Phosphatidylinositol 3-kinase catalytic subunit type 3 (Pik3c3) in Rattus norvegicus

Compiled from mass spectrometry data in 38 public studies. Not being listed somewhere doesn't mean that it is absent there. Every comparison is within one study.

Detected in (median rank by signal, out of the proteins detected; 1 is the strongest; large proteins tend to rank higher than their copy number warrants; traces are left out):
- PC12 cells; #940 of 3900 (1 study)
- frontal cortex; #1600 of 6700 (1 study)
- Sertoli cells; #1600 of 4400 (1 study)
- neurointermediate lobe of pituitary; #2100 of 7400 (2 studies, 1400 to 2800)
- heart primordium; #2100 of 7200 (1 study)
- spermatocytes; #1900 of 4300 (1 study)
- lateral septum; #1800 of 3800 (1 study)
- primitive heart tube; #2600 of 7100 (1 study)
- spermatids; #2000 of 4200 (1 study)
- spinal cord; #2400 of 6200 (3 studies, 310 to 3500)
- oligodendrocyte precursor cells; #1800 of 3400 (1 study)
- cerebellum molecular layer; #2300 of 5100 (1 study)
- cerebellar white matter; #2300 of 4900 (1 study)
- medial prefrontal cortex; #2200 of 4500 (1 study)
- cultured neuronal cells; #2700 of 6300 (1 study)
- cerebral cortex; #2100 of 3900 (1 study)
- trigeminal ganglion; #2400 of 4800 (1 study)
- spleen; #1800 of 2600 (1 study)
- lung; #2900 of 6400 (2 studies, 1900 to 3900)
- NR8383 cells; #2800 of 6000 (1 study)
- liver; #2700 of 5600 (2 studies, 2500 to 3000)
- INS-1 832/13 cells; #2100 of 3200 (1 study)
- brain; #2800 of 5500 (2 studies, 1800 to 3800)
- hippocampus; #2900 of 5600 (5 studies, 1900 to 3100)
- R28 cells; #2500 of 4200 (1 study)
- glomerulus; #3300 of 6200 (1 study)
- nucleus accumbens; #3300 of 5900 (2 studies, 2900 to 3600)
- heart; #3600 of 6700 (1 study)
- submandibular gland; #3100 of 4700 (1 study)
- INS-1E cells; #4600 of 10000 (1 study)
- kidney tubules; #3600 of 5900 (1 study)
- kidney; #4100 of 7600 (2 studies, 3600 to 4500)
- bone marrow mesenchymal stromal cells; #4000 of 7300 (1 study)
- right atrium; #3700 of 5700 (1 study)
- left atrium; #3900 of 5600 (1 study)

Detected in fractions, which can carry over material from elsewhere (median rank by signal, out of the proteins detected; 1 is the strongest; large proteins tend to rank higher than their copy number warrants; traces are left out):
- brain, synaptic vesicles; #540 of 3200 (1 study)
- frontal cortex, synaptosomes; #1700 of 6700 (1 study)

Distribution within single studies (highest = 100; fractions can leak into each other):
- fractions of INS-1E cells: cytoplasm 100, whole 55, membranes 45, nucleus 19

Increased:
- membrane-enriched fraction of rat L6 myoblast cell line differentiated into myotubes; 7-day myotubes vs undifferentiated myoblasts: 1.3× (n=3)

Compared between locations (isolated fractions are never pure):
- Rattus norvegicus brain; synaptic vesicle fraction vs synaptosome fraction: 15× higher (n=3)
- Rattus norvegicus INS-1E cells; nucleus vs total lysate: 3× lower (n=3)